Title: Homo sapiens SDK2 Protein sidekick-2 [Q58EX2]

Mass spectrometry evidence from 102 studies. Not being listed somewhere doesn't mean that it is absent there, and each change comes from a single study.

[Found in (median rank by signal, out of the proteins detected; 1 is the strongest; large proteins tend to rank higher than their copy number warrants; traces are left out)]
  D283 Med cells; no. 130 of 9600 (1 study)
  iPSC-derived cortical neurons; no. 300 of 4600 (1 study)
  iPSC-derived cardioids; no. 1200 of 4600 (1 study)
  cardiac organoids; no. 1500 of 6600 (1 study)
  iPSC-derived neuronal cells; no. 2000 of 7600 (1 study)
  iPSC-derived neural cells; no. 2100 of 8300 (1 study)
  prefrontal cortex; no. 2200 of 8500 (1 study)
  embryoid bodies; no. 2200 of 7200 (1 study)
  N/TERT-1 keratinocytes; no. 2400 of 6900 (1 study)
  midbrain organoids; no. 2300 of 6300 (1 study)
  skin tumor; no. 2500 of 6500 (1 study)
  neural stem cells; no. 3000 of 8400 (2 studies, 2500 to 3500)
  embryonic stem cells; no. 3200 of 9300 (2 studies, 2000 to 4400)
  skin-derived mast cells; no. 2300 of 4100 (1 study)
  TT cells; no. 3300 of 8100 (1 study)
  MO3.13 cells; no. 2100 of 3100 (1 study)
  lentoid bodies; no. 3500 of 8700 (1 study)
  cerebral organoids; no. 3200 of 6800 (5 studies, 2600 to 3800)
  foreskin fibroblasts; no. 3700 of 9000 (1 study)
  articular chondrocytes; no. 3400 of 7200 (1 study)
  U2OS cells; no. 3700 of 8000 (2 studies, 3300 to 4100)
  iPSC-derived cardiomyocytes; no. 4400 of 11000 (1 study)
  liver sinusoidal endothelial cells; no. 3500 of 6800 (1 study)
  induced neurons; no. 3800 of 8100 (2 studies, 3400 to 4300)
  neural progenitor cells; no. 3800 of 7500 (2 studies, 2500 to 5000)
  iPSC-derived neurons; no. 3900 of 7500 (4 studies, 3100 to 4000)
  perirhinal cortex; no. 3200 of 4900 (1 study)
  A549 cells (Homo sapiens with Influenza A virus); no. 4300 of 8600 (1 study)
  iPSC-derived myoblasts; no. 3500 of 5700 (1 study)
  cortical organoids; no. 3300 of 4900 (3 studies, 2100 to 4000)
  KYSE-270 cells; no. 4400 of 8300 (1 study)
  induced pluripotent stem cells; no. 4300 of 7500 (2 studies, 3500 to 5000)
  HEK293T cells; no. 4300 of 7200 (6 studies, 3000 to 6600)
  peripheral blood leukemia cells; no. 3900 of 5600 (1 study)
  dermal fibroblasts; no. 4000 of 5700 (1 study)
  NCI-H660 cells; no. 5200 of 9500 (1 study)
  HEK293 cells; no. 5000 of 7900 (4 studies, 4300 to 6200)
  iPSC-derived midbrain progenitor cells; no. 4600 of 6700 (1 study)
  SK-MEL-2 cells; no. 5300 of 8000 (1 study)
  Flp-In T-REx 293 cells; no. 5500 of 8300 (1 study)
  COR-L24 cells; no. 5500 of 8500 (1 study)
  iPSC-derived dopaminergic neurons; no. 6000 of 8800 (1 study)

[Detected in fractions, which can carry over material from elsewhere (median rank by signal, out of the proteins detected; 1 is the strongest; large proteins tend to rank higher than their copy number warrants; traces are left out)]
  TOM-1 cells, cell surface; no. 96 of 2300 (1 study)
  N/TERT keratinocytes, cell surface; no. 110 of 2800 (1 study)
  SUP-B15 cells, cell surface; no. 130 of 2300 (1 study)
  T128 cells, cell surface; no. 160 of 2800 (1 study)
  T47D cells, mitochondria; no. 180 of 2100 (1 study)
  HEK293T cells, extracellular vesicles; no. 290 of 3400 (2 studies, 200 to 380)
  pancreatic stellate cells, cell surface; no. 230 of 1800 (1 study)
  B-ALL cell lines, cell surface; no. 210 of 750 (1 study)
  MCF-12F cells, mitochondria; no. 380 of 2100 (1 study)
  cerebral organoids, extracellular vesicles; no. 340 of 1300 (1 study)
  HaCaT cells, cell surface; no. 320 of 1100 (1 study)
  MDA-MB-231 cells, mitochondria; no. 450 of 2100 (1 study)
  lung adenocarcinoma cell lines, membranes; no. 600 of 2200 (1 study)
  LAPC-4 cells, extracellular vesicles; no. 1000 of 5600 (1 study)
  U2OS cells, mitochondrial membranes; no. 870 of 3600 (1 study)
  Expi293F cells, extracellular vesicles; no. 790 of 2900 (1 study)
  iPSC-derived astrocytes, extracellular vesicles; no. 930 of 3600 (1 study)
  HBEC34-KT cells, culture medium; no. 1200 of 5000 (1 study)

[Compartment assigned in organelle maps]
  plasma membrane; U2OS cells, HEK293 cells

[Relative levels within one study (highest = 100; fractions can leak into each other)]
  CAL-51 cells 100, MCF7 cells 65, HCC1419 cells 30, HCC1143 cells 29, down to SUM149PT cells 17
  embryoid bodies 100, induced pluripotent stem cells 27, foreskin fibroblasts 19
  embryoid bodies 100, foreskin fibroblasts 59, embryonic stem cells 41
  TOM-1 cells cell surface 100, SUP-B15 cells cell surface 56, REH cells cell surface 1, BV-173 cells cell surface 1, down to BEL-1 cells cell surface 1
  SUP-B15 cells 100, MHH-CALL-2 cells 98, NALL-1 cells 94, CCRF-HSB-2 cells 87, down to BE-13 cells 16
  MHH-CALL-2 cells 100, COG-LL-319h cells 34, TMD5 cells 23, HAL-01 cells 22, down to HPB-ALL cells 6
  fractions of neural stem cells: nucleus 100, whole 44, cytosol 30
  fractions of HEK293T cells: REEP5-positive ER membrane vesicles 100, microsomes 61, whole 32
  fractions of HEK293T cells: SEC61b-positive ER membrane vesicles 100, microsomes 56, whole 36

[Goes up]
  day 25 vs day 0 of differentiation — human cerebral organoids derived from stem cells — 2.5-fold (n=4)
  day 43 vs day 0 of differentiation — human cerebral organoids derived from stem cells — 2-fold (n=4)
  day 70 vs day 0 of differentiation — human cerebral organoids derived from stem cells — 1.4-fold (n=4)
  embryoid bodies vs iPSCs — embryoid bodies differentiated from human hi12 iPSCs vs human hi12 induced pluripotent stem cells — 3.7-fold (n=3)
  embryoid body differentiation vs undifferentiated stem cells — embryoid bodies differentiated from human H9 embryonic stem cells vs human H9 embryonic stem cells — 2.4-fold (n=3)
  LYSET knockout vs wild type — lysosomes purified from human HEK293T cells — 5.2-fold (n=3)
  induced hepatocytes vs iPSCs, both control — induced hepatocytes differentiated from human iPSCs in culture vs human induced pluripotent stem cells — quantified only in iHep control (n=5)
  Ngn2-induced neurons (18 days) vs hiPSCs — human hiPSC-derived Ngn2-induced neurons vs human hiPSCs — 8.1-fold (n=2)
  day 2 vs day 0 of neuronal differentiation — H9 human embryonic stem cells differentiating into induced neurons by NGN2 induction — 2.3-fold (n=2)
  day 4 vs day 0 of neuronal differentiation — H9 human embryonic stem cells differentiating into induced neurons by NGN2 induction — 11-fold (n=2)
  day 6 vs day 0 of neuronal differentiation — H9 human embryonic stem cells differentiating into induced neurons by NGN2 induction — 8.7-fold (n=2)
  day 8 vs day 0 of neuronal differentiation — H9 human embryonic stem cells differentiating into induced neurons by NGN2 induction — 7.2-fold (n=2); this study has 2 more such comparisons
  9 days of differentiation vs undifferentiated iPSCs — human iPSC-derived NGN2-induced glial-free excitatory neurons (igNeurons) differentiated from iPSCs — quantified only in Day 9 (n=3)
  day 40 neurons vs undifferentiated iPSCs — human iPSC-derived NGN2-induced glial-free excitatory neurons (igNeurons) differentiated from iPSCs — quantified only in Day 40 (n=3)
  day 17 of differentiation vs day 0 — human induced pluripotent stem cells differentiated into keratinocytes in culture — 3.7-fold (n=5)
  day 3 of neuronal differentiation vs undifferentiated iPSCs — human KOLF2.1J iPSCs differentiated into neurons in culture — 11-fold (n=5)
  day 7 of neuronal differentiation vs undifferentiated iPSCs — human KOLF2.1J iPSCs differentiated into neurons in culture — 3.9-fold (n=5)
  day 10 of neuronal differentiation vs undifferentiated iPSCs — human KOLF2.1J iPSCs differentiated into neurons in culture — 3.8-fold (n=5)
  day 14 of neuronal differentiation vs undifferentiated iPSCs — human KOLF2.1J iPSCs differentiated into neurons in culture — 5.5-fold (n=5); this study has 2 more such comparisons
  day 11 of differentiation vs day 0 iPSCs — human Ff-I01 iPSCs differentiated into hepatocyte-like cells in 2D culture — 1.6-fold (n=3)
  day 13 of differentiation vs day 0 iPSCs — human Ff-I01 iPSCs differentiated into hepatocyte-like cells in 2D culture — 3.2-fold (n=3)
  day 17 of differentiation vs day 0 iPSCs — human Ff-I01 iPSCs differentiated into hepatocyte-like cells in 2D culture — 7.7-fold (n=2)
  day 21 of differentiation vs day 0 iPSCs — human Ff-I01 iPSCs differentiated into hepatocyte-like cells in 2D culture — 4.3-fold (n=3)
  squamous cell carcinoma vs adenocarcinoma — early-stage non-small cell lung cancer tumours — 1.3-fold (n=32)
  DOT1L inhibitor plus EZH2 inhibitor vs DMSO — human OCI-Ly18 diffuse large B cell lymphoma cells — quantified only in Combination (n=4)
  4 days vs 0 min of differentiation — human pluripotent stem cells differentiating into cerebral organoids — 1.8-fold (n=4)
  8 days vs 0 min of differentiation — human pluripotent stem cells differentiating into cerebral organoids — 1.7-fold (n=4)
  2% DMSO vs N2B27 medium without DMSO — human naive pluripotent stem cells differentiated in 2D culture toward trophectoderm — 2.9-fold
  Nutlin-3a (24 h) vs DMSO, in RFX7 knock-out cells — human U2OS osteosarcoma cells — 1.6-fold (n=10)
  1 nM R1881 for 28 h vs DMSO — human VCaP prostate cancer cells after 2 days in hormone-deprived medium — 1.7-fold (n=3)

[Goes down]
  COVID-19 patients vs healthy controls — high-abundance-protein-depleted serum from adult humans — 1.4-fold (n=7)
  CL1-5 cell line vs CL1-0 cell line — membrane proteins from human lung adenocarcinoma cell lines — quantified only in CL1-0 (n=3)
  long-term estrogen-deprived (LTED) vs parental, both serum-starved and unstimulated — human MCF7 breast cancer cells — quantified only in parental 0 min (n=3)
  day 8 vs day 0 of neuronal induction, 3D culture — human ReNcell neural stem cells differentiated into neurons — 1.7-fold (n=2)
  day 18 vs day 0 of neuronal induction, 3D culture — human ReNcell neural stem cells differentiated into neurons — 1.7-fold (n=2)
  12 h after enzymatic dissociation vs undissociated monolayer — human induced pluripotent stem cell-derived retinal pigment epithelium monolayers — 1.4-fold (n=3)
  48 h after enzymatic dissociation vs undissociated monolayer — human induced pluripotent stem cell-derived retinal pigment epithelium monolayers — 1.3-fold (n=3)

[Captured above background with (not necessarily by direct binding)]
  wild-type KRAS PhastID pull-down vs no-bait control — PhastID proximity-labeling streptavidin pull-downs from human A549 cells — quantified only in KRAS WT bait (n=3)
  KRAS G12C PhastID pull-down vs no-bait control — PhastID proximity-labeling streptavidin pull-downs from human A549 cells — quantified only in KRAS G12C bait (n=3)
  EPHB6-BirA*-FLAG pull-down vs YFP-BirA*-FLAG control — streptavidin pull-downs from human Flp-In T-REx HEK293 cells expressing BirA* fusion proteins, treated with tetracycline and biotin — quantified only in EPHB6 bait (n=3)
  TurboID-TMEM192 vs cytosolic TurboID-NES, both after starvation and replenishment — streptavidin pull-downs of biotinylated proteins from human Flp-In T-REx 293 cells expressing TurboID fusions — quantified only in TMEM192 replenished (n=3)
  biotinylated glycoproteins vs non-biotinylated background, parental cells — cell surface of human 293T cells — 810-fold (n=4)
  biotinylated glycoproteins vs non-biotinylated background, TECPR2 mutant cells — cell surface of human 293T cells — 980-fold (n=4)

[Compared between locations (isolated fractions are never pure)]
  late vs early endosomes, infected without amphotericin B — Homo sapiens A549 cells — 1.6-fold lower (n=3)
  membrane/organelle fraction vs cytosol, resting cells — Homo sapiens CD4+ T cells — 1.7-fold higher (n=3)
  foreskin fibroblasts vs H9 embryonic stem cells — Homo sapiens — 1.4-fold higher (n=3)
  microsomes vs cell lysate — human HEK293T cells expressing cleavable epitope-tagged REEP5 — 1.9-fold higher (n=3)
  nucleus vs whole cell input — human neural stem cells — 1.8-fold higher (n=4)
  nucleus vs cytosol — human neural stem cells — 2.9-fold higher (n=4)

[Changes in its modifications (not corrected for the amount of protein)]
  S2026 phosphorylation (Q58EX2): 4 days vs 0 min of differentiation — human pluripotent stem cells differentiating into cerebral organoids — 2.1-fold higher (n=4)
  S2026 phosphorylation (Q58EX2): 8 days vs 0 min of differentiation — human pluripotent stem cells differentiating into cerebral organoids — 2.2-fold higher (n=4)